PIWIL4 Piwi-like protein 4 in Homo sapiens

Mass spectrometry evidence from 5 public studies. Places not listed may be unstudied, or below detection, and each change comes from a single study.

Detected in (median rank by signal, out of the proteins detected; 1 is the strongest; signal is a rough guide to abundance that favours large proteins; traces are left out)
urinary bladder; #120 of 1600 (1 study)
testis; #3700 of 5700 (1 study)
NB4 cells; #4000 of 6000 (1 study)

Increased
human induced pluripotent stem cells 201B7 vs human dermal fibroblasts HDF1388 in culture | iPSC 201B7 vs parental dermal fibroblasts | quantified only in iPSC (n=3)
human K562 chronic myeloid leukemia cells and their imatinib-resistant derivative ImR | imatinib-resistant ImR vs parental K562, both drug-free | 2.1-fold (n=4)